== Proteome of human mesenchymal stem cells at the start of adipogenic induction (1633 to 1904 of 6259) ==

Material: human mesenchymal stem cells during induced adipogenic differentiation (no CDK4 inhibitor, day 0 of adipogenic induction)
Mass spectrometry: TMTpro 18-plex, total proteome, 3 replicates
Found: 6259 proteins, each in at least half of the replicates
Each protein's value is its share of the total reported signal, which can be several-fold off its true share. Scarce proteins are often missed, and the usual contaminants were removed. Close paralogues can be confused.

1633. ABR Active breakpoint cluster region-related protein [Q12979]  0.016%
1634. NFIC Nuclear factor 1 C-type [P08651]  0.016%
1635. RBM12 RNA-binding protein 12 [Q9NTZ6]  0.016%
1636. SLC4A1AP Kanadaptin [Q9BWU0]  0.016%
1637. TNS3 Tensin-3 [Q68CZ2]  0.016%
1638. LZIC Protein LZIC [Q8WZA0]  0.016%
1639. NRDC Nardilysin [O43847]  0.016%
1640. PACS1 Phosphofurin acidic cluster sorting protein 1 [Q6VY07]  0.016%
1641. DLAT Dihydrolipoyllysine-residue acetyltransferase component of pyruvate dehydrogenase complex, mitochondrial [P10515]  0.016%
1642. ATP6V1C1 V-type proton ATPase subunit C 1 [P21283]  0.016%
1643. FXR2 RNA-binding protein FXR2 [P51116]  0.016%
1644. EXOSC10 Exosome complex component 10 [Q01780]  0.016%
1645. NUP50 Nuclear pore complex protein Nup50 [Q9UKX7]  0.016%
1646. KIF13A Kinesin-like protein KIF13A [Q9H1H9]  0.016%
1647. SNX5 Sorting nexin-5 [Q9Y5X3]  0.016%
1648. YME1L1 ATP-dependent zinc metalloprotease YME1L1 [Q96TA2]  0.016%
1649. BCAT1 Branched-chain-amino-acid aminotransferase, cytosolic [P54687]  0.016%
1650. KIFBP KIF-binding protein [Q96EK5]  0.016%
1651. SMTN Smoothelin [P53814]  0.016%
1652. DOP1B Protein DOP1B [Q9Y3R5]  0.016%
1653. FHL1 Four and a half LIM domains protein 1 [Q13642]  0.016%
1654. DLGAP5 Disks large-associated protein 5 [Q15398]  0.015%
1655. ARHGAP21 Rho GTPase-activating protein 21 [Q5T5U3]  0.015%
1656. SPR Sepiapterin reductase [P35270]  0.015%
1657. PUS7 Pseudouridylate synthase 7 homolog [Q96PZ0]  0.015%
1658. USP4 Ubiquitin carboxyl-terminal hydrolase 4 [Q13107]  0.015%
1659. MOSPD2 Motile sperm domain-containing protein 2 [Q8NHP6]  0.015%
1660. NUP54 Nucleoporin p54 [Q7Z3B4]  0.015%
1661. PPP1CB Serine/threonine-protein phosphatase PP1-beta catalytic subunit [P62140]  0.015%
1662. DDX50 ATP-dependent RNA helicase DDX50 [Q9BQ39]  0.015%
1663. PRPF4 U4/U6 small nuclear ribonucleoprotein Prp4 [O43172]  0.015%
1664. SFXN1 Sideroflexin-1 [Q9H9B4]  0.015%
1665. RAB6A Ras-related protein Rab-6A [P20340]  0.015%
1666. NDUFS2 NADH dehydrogenase [ubiquinone] iron-sulfur protein 2, mitochondrial [O75306]  0.015%
1667. FAM83G Protein FAM83G [A6ND36]  0.015%
1668. DGLUCY D-glutamate cyclase, mitochondrial [Q7Z3D6]  0.015%
1669. FAHD2B Oxaloacetate tautomerase FAHD2B, mitochondrial [Q6P2I3]  0.015%
1670. THYN1 Thymocyte nuclear protein 1 [Q9P016]  0.015%
1671. NUP160 Nuclear pore complex protein Nup160 [Q12769]  0.015%
1672. MRPS35 Small ribosomal subunit protein mS35 [P82673]  0.015%
1673. RCC1 Regulator of chromosome condensation [P18754]  0.015%
1674. NAGK N-acetyl-D-glucosamine kinase [Q9UJ70]  0.015%
1675. AGPAT1 1-acyl-sn-glycerol-3-phosphate acyltransferase alpha [Q99943]  0.015%
1676. ERAP2 Endoplasmic reticulum aminopeptidase 2 [Q6P179]  0.015%
1677. SF1 Splicing factor 1 [Q15637]  0.015%
1678. USP24 Ubiquitin carboxyl-terminal hydrolase 24 [Q9UPU5]  0.015%
1679. HCCS Holocytochrome c-type synthase [P53701]  0.015%
1680. RTF1 RNA polymerase-associated protein RTF1 homolog [Q92541]  0.015%
1681. TWF1 Twinfilin-1 [Q12792]  0.015%
1682. NEK9 Serine/threonine-protein kinase Nek9 [Q8TD19]  0.015%
1683. ASAP2 Arf-GAP with SH3 domain, ANK repeat and PH domain-containing protein 2 [O43150]  0.015%
1684. PRKRA Interferon-inducible double-stranded RNA-dependent protein kinase activator A [O75569]  0.015%
1685. EML4 Echinoderm microtubule-associated protein-like 4 [Q9HC35]  0.015%
1686. NUB1 NEDD8 ultimate buster 1 [Q9Y5A7]  0.015%
1687. SMS Spermine synthase [P52788]  0.015%
1688. DDX47 Probable ATP-dependent RNA helicase DDX47 [Q9H0S4]  0.015%
1689. RPE Ribulose-phosphate 3-epimerase [Q96AT9]  0.015%
1690. COG3 Conserved oligomeric Golgi complex subunit 3 [Q96JB2]  0.015%
1691. RTCA RNA 3'-terminal phosphate cyclase [O00442]  0.015%
1692. PBRM1 Protein polybromo-1 [Q86U86]  0.015%
1693. PES1 Pescadillo homolog [O00541]  0.015%
1694. AP4E1 AP-4 complex subunit epsilon-1 [Q9UPM8]  0.015%
1695. COMMD1 COMM domain-containing protein 1 [Q8N668]  0.015%
1696. MTHFD2 Bifunctional methylenetetrahydrofolate dehydrogenase/cyclohydrolase, mitochondrial [P13995]  0.015%
1697. NPTN Neuroplastin [Q9Y639]  0.015%
1698. SERPINB1 Leukocyte elastase inhibitor [P30740]  0.015%
1699. AGL Glycogen debranching enzyme [P35573]  0.015%
1700. HEATR5B HEAT repeat-containing protein 5B [Q9P2D3]  0.015%
1701. SASH1 SAM and SH3 domain-containing protein 1 [O94885]  0.015%
1702. FXR1 RNA-binding protein FXR1 [P51114]  0.015%
1703. AK3 GTP:AMP phosphotransferase AK3, mitochondrial [Q9UIJ7]  0.015%
1704. ABCF3 ATP-binding cassette sub-family F member 3 [Q9NUQ8]  0.015%
1705. TOP2A DNA topoisomerase 2-alpha [P11388]  0.015%
1706. LRRC40 Leucine-rich repeat-containing protein 40 [Q9H9A6]  0.015%
1707. SMAP2 Stromal membrane-associated protein 2 [Q8WU79]  0.015%
1708. RASA1 Ras GTPase-activating protein 1 [P20936]  0.015%
1709. POLR1A DNA-directed RNA polymerase I subunit RPA1 [O95602]  0.015%
1710. ABRAXAS2 BRISC complex subunit Abraxas 2 [Q15018]  0.015%
1711. ACOT9 Acyl-coenzyme A thioesterase 9, mitochondrial [Q9Y305]  0.015%
1712. SKIC2 Superkiller complex protein 2 [Q15477]  0.015%
1713. FOSL2 Fos-related antigen 2 [P15408]  0.015%
1714. KPNA6 Importin subunit alpha-7 [O60684]  0.015%
1715. AKR7A2 Aflatoxin B1 aldehyde reductase member 2 [O43488]  0.015%
1716. PSMD14 26S proteasome non-ATPase regulatory subunit 14 [O00487]  0.015%
1717. LEMD2 LEM domain-containing protein 2 [Q8NC56]  0.015%
1718. VASP Vasodilator-stimulated phosphoprotein [P50552]  0.015%
1719. SH3BGRL3 SH3 domain-binding glutamic acid-rich-like protein 3 [Q9H299]  0.015%
1720. NDUFV2 NADH dehydrogenase [ubiquinone] flavoprotein 2, mitochondrial [P19404]  0.015%
1721. CS Citrate synthase, mitochondrial [O75390]  0.015%
1722. CPNE1 Copine-1 [Q99829]  0.015%
1723. DCN Decorin [P07585]  0.015%
1724. MAPK3 Mitogen-activated protein kinase 3 [P27361]  0.015%
1725. OCRL Inositol polyphosphate 5-phosphatase OCRL [Q01968]  0.015%
1726. STX12 Syntaxin-12 [Q86Y82]  0.015%
1727. CRYZ Quinone oxidoreductase [Q08257]  0.015%
1728. TPI1 Triosephosphate isomerase [P60174]  0.015%
1729. EIF2B1 Translation initiation factor eIF2B subunit alpha [Q14232]  0.015%
1730. LPXN Leupaxin [O60711]  0.015%
1731. UQCRC2 Cytochrome b-c1 complex subunit 2, mitochondrial [P22695]  0.015%
1732. PTK7 Inactive tyrosine-protein kinase 7 [Q13308]  0.015%
1733. RARS2 Probable arginine--tRNA ligase, mitochondrial [Q5T160]  0.015%
1734. SPATS2 Spermatogenesis-associated serine-rich protein 2 [Q86XZ4]  0.015%
1735. POLR3A DNA-directed RNA polymerase III subunit RPC1 [O14802]  0.015%
1736. ANXA11 Annexin A11 [P50995]  0.015%
1737. AIFM1 Apoptosis-inducing factor 1, mitochondrial [O95831]  0.015%
1738. UTP4 U3 small nucleolar RNA-associated protein 4 homolog [Q969X6]  0.015%
1739. RBM6 RNA-binding protein 6 [P78332]  0.015%
1740. WDR46 WD repeat-containing protein 46 [O15213]  0.015%
1741. ACAT2 Acetyl-CoA acetyltransferase, cytosolic [Q9BWD1]  0.015%
1742. PGK2 Phosphoglycerate kinase 2 [P07205]  0.015%
1743. GLOD4 Glyoxalase domain-containing protein 4 [Q9HC38]  0.015%
1744. STAM2 Signal transducing adapter molecule 2 [O75886]  0.015%
1745. USE1 Vesicle transport protein USE1 [Q9NZ43]  0.015%
1746. MMUT Methylmalonyl-CoA mutase, mitochondrial [P22033]  0.015%
1747. TRRAP Transformation/transcription domain-associated protein [Q9Y4A5]  0.015%
1748. ITSN1 Intersectin-1 [Q15811]  0.015%
1749. STUB1 E3 ubiquitin-protein ligase CHIP [Q9UNE7]  0.015%
1750. NSFL1C NSFL1 cofactor p47 [Q9UNZ2]  0.015%
1751. PGAM5 Serine/threonine-protein phosphatase PGAM5, mitochondrial [Q96HS1]  0.015%
1752. FKBP8 Peptidyl-prolyl cis-trans isomerase FKBP8 [Q14318]  0.015%
1753. AK1 Adenylate kinase isoenzyme 1 [P00568]  0.015%
1754. KPNA3 Importin subunit alpha-4 [O00505]  0.015%
1755. DDX10 Probable ATP-dependent RNA helicase DDX10 [Q13206]  0.015%
1756. RO60 RNA-binding protein RO60 [P10155]  0.015%
1757. OTUD7B OTU domain-containing protein 7B [Q6GQQ9]  0.015%
1758. SBNO1 Protein strawberry notch homolog 1 [A3KN83]  0.015%
1759. RIC8A Chaperone Ric-8A [Q9NPQ8]  0.015%
1760. SH3GLB1 Endophilin-B1 [Q9Y371]  0.015%
1761. ME2 NAD-dependent malic enzyme, mitochondrial [P23368]  0.015%
1762. FBLN1 Fibulin-1 [P23142]  0.015%
1763. RBM14 RNA-binding protein 14 [Q96PK6]  0.015%
1764. NF2 Merlin [P35240]  0.015%
1765. ERLIN2 Erlin-2 [O94905]  0.015%
1766. SRPRB Signal recognition particle receptor subunit beta [Q9Y5M8]  0.015%
1767. SH3PXD2A SH3 and PX domain-containing protein 2A [Q5TCZ1]  0.015%
1768. AQR RNA helicase aquarius [O60306]  0.015%
1769. ELOC Elongin-C [Q15369]  0.015%
1770. AFF4 AF4/FMR2 family member 4 [Q9UHB7]  0.015%
1771. DDX60 Probable ATP-dependent RNA helicase DDX60 [Q8IY21]  0.015%
1772. TUBGCP3 Gamma-tubulin complex component 3 [Q96CW5]  0.015%
1773. AFAP1 Actin filament-associated protein 1 [Q8N556]  0.015%
1774. VPS4A Vacuolar protein sorting-associated protein 4A [Q9UN37]  0.014%
1775. ATP5PO ATP synthase peripheral stalk subunit OSCP, mitochondrial [P48047]  0.014%
1776. RPL22 Large ribosomal subunit protein eL22 [P35268]  0.014%
1777. DOCK1 Dedicator of cytokinesis protein 1 [Q14185]  0.014%
1778. DNAJC2 DnaJ homolog subfamily C member 2 [Q99543]  0.014%
1779. EWSR1 RNA-binding protein EWS [Q01844]  0.014%
1780. MMP2 72 kDa type IV collagenase [P08253]  0.014%
1781. UBAP2 Ubiquitin-associated protein 2 [Q5T6F2]  0.014%
1782. NLN Neurolysin, mitochondrial [Q9BYT8]  0.014%
1783. CCDC93 Coiled-coil domain-containing protein 93 [Q567U6]  0.014%
1784. PSMB2 Proteasome subunit beta type-2 [P49721]  0.014%
1785. MRPL39 Large ribosomal subunit protein mL39 [Q9NYK5]  0.014%
1786. LSM14A Protein LSM14 homolog A [Q8ND56]  0.014%
1787. YWHAB 14-3-3 protein beta/alpha [P31946]  0.014%
1788. PDPR Pyruvate dehydrogenase phosphatase regulatory subunit, mitochondrial [Q8NCN5]  0.014%
1789. VPS11 Vacuolar protein sorting-associated protein 11 homolog [Q9H270]  0.014%
1790. PSMA2 Proteasome subunit alpha type-2 [P25787]  0.014%
1791. MOCOS Molybdenum cofactor sulfurase [Q96EN8]  0.014%
1792. WDR11 WD repeat-containing protein 11 [Q9BZH6]  0.014%
1793. COL8A1 Collagen alpha-1(VIII) chain [P27658]  0.014%
1794. EDEM3 ER degradation-enhancing alpha-mannosidase-like protein 3 [Q9BZQ6]  0.014%
1795. SEPTIN10 Septin-10 [Q9P0V9]  0.014%
1796. IRF2BPL Probable E3 ubiquitin-protein ligase IRF2BPL [Q9H1B7]  0.014%
1797. RPLP2 Large ribosomal subunit protein P2 [P05387]  0.014%
1798. NCAPG Condensin complex subunit 3 [Q9BPX3]  0.014%
1799. SOAT1 Sterol O-acyltransferase 1 [P35610]  0.014%
1800. ZFYVE16 Zinc finger FYVE domain-containing protein 16 [Q7Z3T8]  0.014%
1801. PSMD8 26S proteasome non-ATPase regulatory subunit 8 [P48556]  0.014%
1802. ARF4 ADP-ribosylation factor 4 [P18085]  0.014%
1803. PRPF19 Pre-mRNA-processing factor 19 [Q9UMS4]  0.014%
1804. AAK1 AP2-associated protein kinase 1 [Q2M2I8]  0.014%
1805. SRGAP1 SLIT-ROBO Rho GTPase-activating protein 1 [Q7Z6B7]  0.014%
1806. AMPD2 AMP deaminase 2 [Q01433]  0.014%
1807. MRPL50 Large ribosomal subunit protein mL50 [Q8N5N7]  0.014%
1808. DLG5 Disks large homolog 5 [Q8TDM6]  0.014%
1809. HERC4 Probable E3 ubiquitin-protein ligase HERC4 [Q5GLZ8]  0.014%
1810. COL14A1 Collagen alpha-1(XIV) chain [Q05707]  0.014%
1811. SEC61B Protein transport protein Sec61 subunit beta [P60468]  0.014%
1812. CORO2B Coronin-2B [Q9UQ03]  0.014%
1813. ELP1 Elongator complex protein 1 [O95163]  0.014%
1814. GLO1 Lactoylglutathione lyase [Q04760]  0.014%
1815. ALDOA Fructose-bisphosphate aldolase A [P04075]  0.014%
1816. ZFHX4 Zinc finger homeobox protein 4 [Q86UP3]  0.014%
1817. DAP3 Small ribosomal subunit protein mS29 [P51398]  0.014%
1818. GOLM1 Golgi membrane protein 1 [Q8NBJ4]  0.014%
1819. ZFR Zinc finger RNA-binding protein [Q96KR1]  0.014%
1820. PRKG1 cGMP-dependent protein kinase 1 [Q13976]  0.014%
1821. EDC3 Enhancer of mRNA-decapping protein 3 [Q96F86]  0.014%
1822. ATP6V0D1 V-type proton ATPase subunit d 1 [P61421]  0.014%
1823. RPF2 Ribosome production factor 2 homolog [Q9H7B2]  0.014%
1824. MRPS22 Small ribosomal subunit protein mS22 [P82650]  0.014%
1825. RANGAP1 Ran GTPase-activating protein 1 [P46060]  0.014%
1826. AOX1 Aldehyde oxidase [Q06278]  0.014%
1827. FNDC3A Fibronectin type-III domain-containing protein 3A [Q9Y2H6]  0.014%
1828. PCBP1 Poly(rC)-binding protein 1 [Q15365]  0.014%
1829. NMT1 Glycylpeptide N-tetradecanoyltransferase 1 [P30419]  0.014%
1830. S100A16 Protein S100-A16 [Q96FQ6]  0.014%
1831. PFDN5 Prefoldin subunit 5 [Q99471]  0.014%
1832. TAOK1 Serine/threonine-protein kinase TAO1 [Q7L7X3]  0.014%
1833. SQSTM1 Sequestosome-1 [Q13501]  0.014%
1834. IQSEC1 IQ motif and SEC7 domain-containing protein 1 [Q6DN90]  0.014%
1835. EIF2AK4 eIF-2-alpha kinase GCN2 [Q9P2K8]  0.014%
1836. SEC63 Translocation protein SEC63 homolog [Q9UGP8]  0.014%
1837. ATP5F1D ATP synthase F(1) complex subunit delta, mitochondrial [P30049]  0.014%
1838. PRDX5 Peroxiredoxin-5, mitochondrial [P30044]  0.014%
1839. RPA2 Replication protein A 32 kDa subunit [P15927]  0.014%
1840. BUB3 Mitotic checkpoint protein BUB3 [O43684]  0.014%
1841. SLC39A7 Zinc transporter SLC39A7 [Q92504]  0.014%
1842. NHSL1 NHS-like protein 1 [Q5SYE7]  0.014%
1843. CEP162 Centrosomal protein of 162 kDa [Q5TB80]  0.014%
1844. EEF1E1 Eukaryotic translation elongation factor 1 epsilon-1 [O43324]  0.014%
1845. ARGLU1 Arginine and glutamate-rich protein 1 [Q9NWB6]  0.014%
1846. EIF2B4 Translation initiation factor eIF2B subunit delta [Q9UI10]  0.014%
1847. GYS1 Glycogen [starch] synthase, muscle [P13807]  0.014%
1848. MVD Diphosphomevalonate decarboxylase [P53602]  0.014%
1849. APPL2 DCC-interacting protein 13-beta [Q8NEU8]  0.014%
1850. MYDGF Myeloid-derived growth factor [Q969H8]  0.014%
1851. MINPP1 Multiple inositol polyphosphate phosphatase 1 [Q9UNW1]  0.014%
1852. COPS2 COP9 signalosome complex subunit 2 [P61201]  0.014%
1853. SETD3 Actin-histidine N-methyltransferase [Q86TU7]  0.014%
1854. HM13 Signal peptide peptidase [Q8TCT9]  0.014%
1855. CTR9 RNA polymerase-associated protein CTR9 homolog [Q6PD62]  0.014%
1856. DIMT1 Dimethyladenosine transferase [Q9UNQ2]  0.014%
1857. HOMER3 Homer protein homolog 3 [Q9NSC5]  0.014%
1858. RPS27A Ubiquitin-ribosomal protein eS31 fusion protein [P62979]  0.014%
1859. SSR1 Translocon-associated protein subunit alpha [P43307]  0.014%
1860. PRKCD Protein kinase C delta type [Q05655]  0.014%
1861. ZNF800 Zinc finger protein 800 [Q2TB10]  0.014%
1862. CNPY3 Protein canopy homolog 3 [Q9BT09]  0.014%
1863. NAPG Gamma-soluble NSF attachment protein [Q99747]  0.014%
1864. EIF2B2 Translation initiation factor eIF2B subunit beta [P49770]  0.014%
1865. GIGYF2 GRB10-interacting GYF protein 2 [Q6Y7W6]  0.014%
1866. SERPINE1 Plasminogen activator inhibitor 1 [P05121]  0.014%
1867. IFIT3 Interferon-induced protein with tetratricopeptide repeats 3 [O14879]  0.014%
1868. WASL Actin nucleation-promoting factor WASL [O00401]  0.014%
1869. TWF2 Twinfilin-2 [Q6IBS0]  0.014%
1870. NCSTN Nicastrin [Q92542]  0.014%
1871. STAT3 Signal transducer and activator of transcription 3 [P40763]  0.014%
1872. CEBPB CCAAT/enhancer-binding protein beta [P17676]  0.014%
1873. ITCH E3 ubiquitin-protein ligase Itchy homolog [Q96J02]  0.014%
1874. OS9 Protein OS-9 [Q13438]  0.014%
1875. TNS2 Tensin-2 [Q63HR2]  0.014%
1876. DMXL2 DmX-like protein 2 [Q8TDJ6]  0.014%
1877. VDAC2 Non-selective voltage-gated ion channel VDAC2 [P45880]  0.014%
1878. ESYT2 Extended synaptotagmin-2 [A0FGR8]  0.014%
1879. ACAA1 3-ketoacyl-CoA thiolase, peroxisomal [P09110]  0.014%
1880. GAK Cyclin-G-associated kinase [O14976]  0.014%
1881. DDAH1 N(G),N(G)-dimethylarginine dimethylaminohydrolase 1 [O94760]  0.014%
1882. TACC1 Transforming acidic coiled-coil-containing protein 1 [O75410]  0.014%
1883. ACADVL Very long-chain specific acyl-CoA dehydrogenase, mitochondrial [P49748]  0.014%
1884. LLGL1 Lethal(2) giant larvae protein homolog 1 [Q15334]  0.014%
1885. GRHPR Glyoxylate reductase/hydroxypyruvate reductase [Q9UBQ7]  0.014%
1886. UFC1 Ubiquitin-fold modifier-conjugating enzyme 1 [Q9Y3C8]  0.014%
1887. EML1 Echinoderm microtubule-associated protein-like 1 [O00423]  0.014%
1888. MRPS26 Small ribosomal subunit protein mS26 [Q9BYN8]  0.014%
1889. SRP19 Signal recognition particle 19 kDa protein [P09132]  0.014%
1890. MBD2 Methyl-CpG-binding domain protein 2 [Q9UBB5]  0.014%
1891. PPP2R5E Serine/threonine-protein phosphatase 2A 56 kDa regulatory subunit epsilon isoform [Q16537]  0.014%
1892. CHMP1A Charged multivesicular body protein 1a [Q9HD42]  0.014%
1893. CUL5 Cullin-5 [Q93034]  0.014%
1894. UBE2V2 Ubiquitin-conjugating enzyme E2 variant 2 [Q15819]  0.014%
1895. RANBP6 Ran-binding protein 6 [O60518]  0.014%
1896. NFKB2 Nuclear factor NF-kappa-B p100 subunit [Q00653]  0.014%
1897. ADSL Adenylosuccinate lyase [P30566]  0.014%
1898. ADNP Activity-dependent neuroprotector homeobox protein [Q9H2P0]  0.014%
1899. WFS1 Wolframin [O76024]  0.013%
1900. MKRN2 E3 ubiquitin-protein ligase makorin-2 [Q9H000]  0.013%
1901. TIMP1 Metalloproteinase inhibitor 1 [P01033]  0.013%
1902. SRSF7 Serine/arginine-rich splicing factor 7 [Q16629]  0.013%
1903. PSMB1 Proteasome subunit beta type-1 [P20618]  0.013%
1904. HMOX2 Heme oxygenase 2 [P30519]  0.013%